# Rattus norvegicus ENSRNOG00000064589 Ig-like domain-containing protein

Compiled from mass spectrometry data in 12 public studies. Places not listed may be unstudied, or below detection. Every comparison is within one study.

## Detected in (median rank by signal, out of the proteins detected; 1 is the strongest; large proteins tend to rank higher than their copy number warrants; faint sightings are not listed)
- blood plasma [rank 47 of 670 (2 studies, 38 to 56)]
- intestinal fluid [rank 60 of 480 (1 study)]
- blood [rank 650 of 1400 (1 study)]
- submandibular gland [rank 1400 of 4700 (1 study)]
- glomerulus [rank 1800 of 6200 (1 study)]
- trigeminal ganglion [rank 2800 of 4800 (1 study)]
- kidney tubules [rank 3100 of 5900 (1 study)]
- lung [rank 4600 of 7600 (2 studies, 2100 to 7000)]
- neurointermediate lobe of pituitary [rank 4600 of 7000 (1 study)]

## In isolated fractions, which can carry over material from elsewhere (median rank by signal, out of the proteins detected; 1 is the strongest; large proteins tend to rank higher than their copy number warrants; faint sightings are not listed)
- liver, microsomes [rank 1000 of 5400 (1 study)]

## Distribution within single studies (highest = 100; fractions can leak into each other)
- lung 100, skeletal muscle 60, testis 24, kidney 16

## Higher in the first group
- left ventricular myocardium of adult male Sprague-Dawley rats; 4 h after 13.5 min ischemia-reperfusion vs early time point, without preconditioning: 2.2× (n=8)
- lung tissue of rats; 3 h after oleic acid vs before treatment: 6.7× (n=3)
- lung tissue of rats; 24 h after oleic acid vs before treatment: 4.6× (n=3)

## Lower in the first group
- angiotumoroids of primary rat breast tumor cells co-cultured with adipose-derived microvascular fragments in low-attachment culture vs spheroids of rat adipose-derived microvascular fragments grown in low-attachment culture; angiotumoroid (tumor cells plus microvascular fragments) vs microvascular fragment spheroid: quantified only in MVF spheroid (n=4)

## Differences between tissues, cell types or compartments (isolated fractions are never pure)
- Rattus norvegicus; tubules vs glomeruli, after ex vivo perifusion: 3.6× lower (n=3)
- Rattus norvegicus; lung vs kidney: 5.4× higher (n=4)